== Rattus norvegicus Avpr1a – Vasopressin V1a receptor [P30560] ==

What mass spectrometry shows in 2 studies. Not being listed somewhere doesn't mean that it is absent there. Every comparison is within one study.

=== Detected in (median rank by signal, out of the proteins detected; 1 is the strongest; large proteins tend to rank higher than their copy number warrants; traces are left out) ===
- bone marrow mesenchymal stromal cells — #3700 of 7300 (1 study)

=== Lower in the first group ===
- membrane-enriched fraction of rat L6 myoblast cell line differentiated into myotubes; 1 day of differentiation vs undifferentiated myoblasts: 1.8× (n=3)
- membrane-enriched fraction of rat L6 myoblast cell line differentiated into myotubes; 3 days of differentiation vs undifferentiated myoblasts: 2.4× (n=3)
- membrane-enriched fraction of rat L6 myoblast cell line differentiated into myotubes; 7-day myotubes vs undifferentiated myoblasts: 3.5× (n=3)